zgc:171480 39S ribosomal protein L55, mitochondrial in Danio rerio

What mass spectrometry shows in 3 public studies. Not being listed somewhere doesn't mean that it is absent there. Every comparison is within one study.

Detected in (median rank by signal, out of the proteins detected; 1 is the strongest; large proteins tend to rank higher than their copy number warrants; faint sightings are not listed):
* embryo  no. 1300 of 7700 (1 study)
* larval trunk  no. 3400 of 5700 (1 study)
* PAC2 cells  no. 3900 of 6400 (1 study)